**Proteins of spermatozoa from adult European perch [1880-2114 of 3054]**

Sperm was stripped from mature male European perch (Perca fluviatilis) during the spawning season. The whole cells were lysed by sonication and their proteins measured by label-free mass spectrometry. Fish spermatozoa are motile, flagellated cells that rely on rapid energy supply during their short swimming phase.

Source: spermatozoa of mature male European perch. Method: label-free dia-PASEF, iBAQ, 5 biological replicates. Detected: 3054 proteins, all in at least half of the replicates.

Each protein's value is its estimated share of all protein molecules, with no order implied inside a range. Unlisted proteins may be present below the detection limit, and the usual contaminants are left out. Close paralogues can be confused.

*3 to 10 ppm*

| id | description |
| --- | --- |
| A0A484C087 | FIP-RBD domain-containing protein |
| A0A484C3J9 | Uncharacterized protein |
| A0A484C3R8 | SH3 domain-containing protein |
| A0A484C4C7 | Ig-like domain-containing protein |
| A0A484C4F7 | Tonsoku-like protein |
| A0A484C660 | protein-tyrosine-phosphatase |
| A0A484C698 | Rho-GAP domain-containing protein |
| A0A484C8V1 | Mitogen-activated protein kinase kinase kinase |
| A0A484C916 | ERCC4 domain-containing protein |
| A0A484CAF5 | RRM domain-containing protein |
| A0A484CBI0 | Collagen IV NC1 domain-containing protein |
| A0A484CBJ4 | VWFA domain-containing protein |
| A0A484CBM0 | Plus3 domain-containing protein |
| A0A484CC77 | Interferon regulatory factor 2-binding protein 1 & 2 zinc finger domain-containing protein |
| A0A484CDD9 | RGS domain-containing protein |
| A0A484CFD8 | Histone chaperone domain-containing protein |
| A0A484CG75 | EMILIN-1 |
| A0A484CGU4 | adenylate cyclase |
| A0A484CH97 | SH3 domain-containing protein |
| A0A484CI35 | Potassium voltage-gated channel subfamily KQT member 5 |
| A0A484CJ52 | Phosphodiesterase |
| A0A484CKM3 | Desmoplakin SH3 domain-containing protein |
| A0A484CLR1 | Histone acetyltransferase |
| A0A484CNU3 | Phosphatidic acid phosphatase type 2/haloperoxidase domain-containing protein |
| A0A484CP08 | GTF2I repeat domain containing 1 |
| A0A484CPI0 | Neuronal tyrosine-phosphorylated phosphoinositide-3-kinase adapter N-terminal domain-containing protein |
| A0A484CQ49 | Uncharacterized protein |
| A0A484CR21 | VWFA domain-containing protein |
| A0A484CRJ3 | non-specific serine/threonine protein kinase |
| A0A484CRR7 | PDZ domain-containing protein |
| A0A484CV96 | FERM, ARHGEF and pleckstrin domain-containing protein 1 |
| A0A484CVU7 | BRCT domain-containing protein |
| A0A484CWR3 | ABC transporter domain-containing protein |
| A0A484CZ20 | Leucine-rich repeat-containing protein 40 |
| A0A484CZB7 | Hyaluronan-mediated motility receptor C-terminal domain-containing protein |
| A0A484CZP0 | Groucho/TLE N-terminal Q-rich domain-containing protein |
| A0A484D0V0 | S1 motif domain-containing protein |
| A0A484D327 | DNA damage-binding protein 2 |
| A0A484D4T1 | CG-1 domain-containing protein |
| A0A484D4V9 | Non-specific serine/threonine protein kinase |
| A0A484D514 | C2H2-type domain-containing protein |
| A0A484D562 | FYVE, RhoGEF and PH domain-containing protein 3 |
| A0A484D6E7 | B3/B4 tRNA-binding domain-containing protein |
| A0A484D7N0 | C2H2-type domain-containing protein |
| A0A484D7T2 | C-mannosyltransferase DPY19L1 |
| A0A484D864 | Protein kinase domain-containing protein |
| A0A484D8B2 | CABIT domain-containing protein |
| A0A484D8V8 | BZIP domain-containing protein |
| A0A484D9B5 | Pyruvate kinase |
| A0A484DBV8 | CW-type domain-containing protein |
| A0A484DCG7 | Leucine zipper, tumor suppressor family member 3b |
| A0A484DED0 | Phosphoinositide phospholipase C |
| A0A484DFF6 | Ras-associating domain-containing protein |
| A0A484DGL1 | Uncharacterized protein |
| A0A484DHQ1 | VWFA domain-containing protein |
| A0A484DI38 | Cleft lip and palate transmembrane protein 1 |
| A0A484DLD9 | Myosin motor domain-containing protein |
| A0A484DLL4 | PH domain-containing protein |
| A0A484DM61 | non-specific serine/threonine protein kinase |
| A0A484DM71 | VWFA domain-containing protein |
| A0A484DND9 | Glypican 6a |
| A0A484DPQ3 | CARMIL C-terminal domain-containing protein |
| A0A6A5DMW6 | GRAM domain-containing protein |
| A0A6A5DN70 | Ubiquitin-like protease family profile domain-containing protein |
| A0A6A5DND9 | 5-oxoprolinase, ATP-hydrolysing |
| A0A6A5DPG3 | Ig-like domain-containing protein |
| A0A6A5DPS3 | Granulins domain-containing protein |
| A0A6A5DTD7 | IF rod domain-containing protein |
| A0A6A5DX69 | Membrane protein, palmitoylated 2a (MAGUK p55 subfamily member 2) |
| A0A6A5DXX0 | Cohesin subunit SA |
| A0A6A5E1A8 | EF-hand domain-containing protein |
| A0A6A5E1G3 | Amyloid-beta A4 protein |
| A0A6A5E217 | Golgin B1 |
| A0A6A5E2I0 | DH domain-containing protein |
| A0A6A5E2S8 | Unconventional myosin-X-like |
| A0A6A5E4U4 | Cilia- and flagella-associated protein 43 |
| A0A6A5E5A4 | Laminin G domain-containing protein |
| A0A6A5E5Y5 | Proto-oncogene tyrosine-protein kinase receptor Ret |
| A0A6A5E758 | DNA ligase |
| A0A6A5EA51 | poly(ADP-ribose) glycohydrolase |
| A0A6A5EAC7 | LRRC8 pannexin-like TM region domain-containing protein |
| A0A6A5EBA4 | Ribosomal protein S6 kinase |
| A0A6A5EBN6 | Vesicle-fusing ATPase |
| A0A6A5EBR6 | Elongator complex protein 3 |
| A0A6A5EC41 | Death domain-containing protein |
| A0A6A5ECC4 | Leucine-rich repeat flightless-interacting protein 2 |
| A0A6A5ECD5 | Caldesmon 1b |
| A0A6A5ECQ8 | Cytosolic carboxypeptidase 2 |
| A0A6A5ECU8 | RAS guanyl-releasing protein 2 |
| A0A6A5EDA8 | Ig-like domain-containing protein |
| A0A6A5EEP1 | Alpha-actinin-1 |
| A0A6A5EFB9 | 5'-3' exoribonuclease |
| A0A6A5EFF0 | Microtubule-associated protein 1B |
| A0A6A5EHZ6 | NUDE domain-containing protein |
| A0A6A5EL52 | ZP domain-containing protein |
| A0A6A5ELK5 | Ig-like domain-containing protein |
| A0A6A5ELU7 | Importin N-terminal domain-containing protein |
| A0A6A5EN68 | RING-type E3 ubiquitin transferase |
| A0A6A5ENE5 | PH domain-containing protein |
| A0A6A5EPS4 | Alpha-mannosidase |
| A0A6A5EQ34 | Heat shock 70 kDa protein 12A |
| A0A6A5EQD0 | Rho guanine nucleotide exchange factor 2 |
| A0A6A5EQG4 | Arf-GAP with coiled-coil, ANK repeat and PH domain-containing protein |
| A0A6A5ER56 | Rho guanine nucleotide exchange factor 12-like |
| A0A6A5ET11 | Dynein light intermediate chain |
| A0A6A5ET57 | Syntaxin-binding protein 1 |
| A0A6A5ETE6 | Glutamate receptor |
| A0A6A5EU74 | Nucleoporin NUP188 |
| A0A6A5EUL8 | N-acetyltransferase domain-containing protein |
| A0A6A5EUZ3 | Tantalus-like domain-containing protein |
| A0A6A5EVT5 | Major vault protein |
| A0A6A5EWN0 | Histone deacetylase interacting domain-containing protein |
| A0A6A5EZ58 | Cas1p 10 TM acyl transferase domain-containing protein |
| A0A6A5EZ71 | Methyltransferase domain-containing protein |
| A0A6A5EZ87 | Protein kinase domain-containing protein |
| A0A6A5F1A1 | RNA helicase |
| A0A6A5F1L9 | Anion exchange protein |
| A0A6A5F1X1 | Fibronectin type-III domain-containing protein |
| A0A6A5F2N2 | Thrombospondin-like N-terminal domain-containing protein |
| A0A6A5F347 | Mdm2-binding protein |
| A0A6A5F5P8 | Transcription termination factor 2 |
| A0A6A5F6B5 | KIND domain-containing protein |
| A0A6A5F6T0 | BAT2 N-terminal domain-containing protein |
| A0A6A5F7X7 | Rhophilin-1 |
| A0A6A5F8V2 | Sulfhydryl oxidase |
| A0A6A5F977 | Fibrillar collagen NC1 domain-containing protein |
| A0A6A5FB32 | RasGAP-activating-like protein 1 |
| A0A6A5FB64 | Fumarylacetoacetase |
| A0A6A5FCB1 | Glucocorticoid-induced transcript 1 protein |
| A0A6A5FCP3 | Ras-GEF domain-containing protein |
| A0A6A5FCR1 | FAM65 N-terminal domain-containing protein |
| A0A6A5FCR4 | LRRC8 pannexin-like TM region domain-containing protein |
| A0A6A5FD69 | DH domain-containing protein |
| A0A6A5FDZ7 | Sodium/potassium-transporting ATPase subunit alpha |
| A0A6A5FE65 | Glutamate receptor |
| A0A6A5FEF1 | Kinesin-like protein |
| A0A6A5FEH8 | Myosin motor domain-containing protein |
| A0A6A5FG03 | Nucleoporin 205 |
| A0A6A5FHC4 | UmuC domain-containing protein |
| A0A6A5FHF0 | Rho guanine nucleotide exchange factor 28-like |
| A0A6A5FHG4 | C2H2-type domain-containing protein |
| A0A6A5FHI0 | Tyrosine-protein kinase |
| A0A6A5FIK8 | Ribosome-binding protein 1 |
| A0A6A5FJ49 | Lactase-like b |
| A0A6A5FJN8 | Voltage-dependent L-type calcium channel subunit alpha |
| A0A6A5FJT9 | BCAS3 microtubule associated cell migration factor |
| A0A6A5FL21 | HP domain-containing protein |
| A0A6A5FMK3 | Cadherin domain-containing protein |
| A0A6A5FQ47 | G-protein coupled receptors family 2 profile 2 domain-containing protein |
| A0A6A5FR92 | non-specific serine/threonine protein kinase |
| A0A6A5FS21 | General vesicular transport factor p115 |
| A0A6A5FS52 | Myosin-11 |
| A0A6A5FSJ9 | ABC-type glutathione-S-conjugate transporter |
| A0A6A5FSM2 | AAA+ ATPase domain-containing protein |
| EPR50_G00002130 | Peptidase M12B domain-containing protein |
| EPR50_G00008700 | [histone H4]-N-methyl-L-lysine20 N-methyltransferase KMT5B |
| EPR50_G00019570 | IRS-type PTB domain-containing protein |
| EPR50_G00025380 | Rap-GAP domain-containing protein |
| EPR50_G00033140 | Uncharacterized protein |
| EPR50_G00045210 | DUF3715 domain-containing protein |
| EPR50_G00051360 | Kinesin motor domain-containing protein |
| EPR50_G00052320 | SH2 domain-containing protein |
| EPR50_G00055560 | Synphilin-1 alpha-Synuclein-binding domain-containing protein |
| EPR50_G00057620 | ABC-type glutathione-S-conjugate transporter |
| EPR50_G00058220 | Methanethiol oxidase |
| EPR50_G00060940 | CARD domain-containing protein |
| EPR50_G00068360 | Microtubule actin crosslinking factor 1 |
| EPR50_G00076940 | Rho-GAP domain-containing protein |
| EPR50_G00080960 | Calcium-transporting ATPase |
| EPR50_G00094710 | Carrier domain-containing protein |
| EPR50_G00095100 | Helically-extended SH3 domain-containing protein |
| EPR50_G00095570 | BTB domain-containing protein |
| EPR50_G00095580 | TAFH domain-containing protein |
| EPR50_G00106450 | MAP7 domain-containing protein 3 |
| EPR50_G00119050 | SWI/SNF-related matrix-associated actin-dependent regulator of chromatin subfamily A-like protein 1 |
| EPR50_G00162150 | Myosin-11 |
| EPR50_G00162960 | PB1 domain-containing protein |
| EPR50_G00164680 | IF rod domain-containing protein |
| EPR50_G00168320 | SH3 domain-containing protein |
| EPR50_G00180160 | Coiled-coil serine-rich protein 2a |
| EPR50_G00189190 | non-specific serine/threonine protein kinase |
| EPR50_G00199590 | snRNA-activating protein complex subunit 2 |
| EPR50_G00203440 | Rho-GAP domain-containing protein |
| EPR50_G00207240 | Polycomb group protein ASXL2 |
| EPR50_G00207280 | Amidohydrolase-related domain-containing protein |
| EPR50_G00212830 | poly(ADP-ribose) glycohydrolase |
| EPR50_G00230220 | EF-hand domain-containing protein |
| EPR50_G00239420 | Diacylglycerol kinase |
| KATNB1 | Katanin p80 WD40 repeat-containing subunit B1 |
| PFLUV_G00000070 | Uncharacterized protein |
| PFLUV_G00006880 | VWFA domain-containing protein |
| PFLUV_G00011720 | SH3 and PX domain-containing protein 2A |
| PFLUV_G00020420 | Protein NPAT C-terminal domain-containing protein |
| PFLUV_G00021620 | Vacuolar protein sorting-associated protein 53 homolog |
| PFLUV_G00022060 | Ig-like domain-containing protein |
| PFLUV_G00023570 | G-protein coupled receptors family 3 profile domain-containing protein |
| PFLUV_G00030630 | RING-type E3 ubiquitin transferase |
| PFLUV_G00032710 | Cell cycle progression protein 1 |
| PFLUV_G00041060 | Calpastatin |
| PFLUV_G00049460 | DNA replication licensing factor MCM2 |
| PFLUV_G00056030 | glutaminase |
| PFLUV_G00058740 | DH domain-containing protein |
| PFLUV_G00063920 | Proprotein convertase subtilisin/kexin type 1 inhibitor, like |
| PFLUV_G00064190 | GRIP1-associated protein 1 |
| PFLUV_G00070990 | UBA domain-containing protein |
| PFLUV_G00072330 | Hydroxysteroid (17-beta) dehydrogenase 4 |
| PFLUV_G00073140 | Peptidase M12B domain-containing protein |
| PFLUV_G00077830 | Regulator of G-protein signaling 3 |
| PFLUV_G00083120 | Ig-like domain-containing protein |
| PFLUV_G00085740 | Myosin motor domain-containing protein |
| PFLUV_G00098200 | Uncharacterized protein |
| PFLUV_G00101090 | PHD and RING finger domain-containing protein 1 |
| PFLUV_G00103850 | non-specific protein-tyrosine kinase |
| PFLUV_G00123770 | [Histone H3]-dimethyl-L-lysine(36) demethylase |
| PFLUV_G00131290 | Major facilitator superfamily (MFS) profile domain-containing protein |
| PFLUV_G00138900 | RRM domain-containing protein |
| PFLUV_G00141520 | Inactive dipeptidyl peptidase 10-like |
| PFLUV_G00148640 | BTB domain-containing protein |
| PFLUV_G00153550 | KIAA1522 |
| PFLUV_G00157170 | EF-hand domain-containing protein |
| PFLUV_G00159570 | Fibrillar collagen NC1 domain-containing protein |
| PFLUV_G00172010 | C2H2-type domain-containing protein |
| PFLUV_G00178510 | KN motif and ankyrin repeat domain-containing protein 2 |
| PFLUV_G00204460 | Zmp:0000000846 |
| PFLUV_G00209020 | Ig-like domain-containing protein |
| PFLUV_G00209370 | SH3 domain-containing protein |
| PFLUV_G00218670 | C2H2-type domain-containing protein |
| PFLUV_G00218710 | Bardet-Biedl syndrome 1 N-terminal domain-containing protein |
| PFLUV_G00218730 | Cullin family profile domain-containing protein |
| PFLUV_G00219110 | EMI domain-containing protein |
| PFLUV_G00223490 | RRM domain-containing protein |
| PFLUV_G00230570 | A kinase-anchoring proteins AKAP-5 and AKAP-12 calmodulin (CaM)-binding domain-containing protein |
| PFLUV_G00240340 | Oxysterol-binding protein |
| PFLUV_G00260110 | Uncharacterized protein |
| PFLUV_G00263860 | Uncharacterized protein |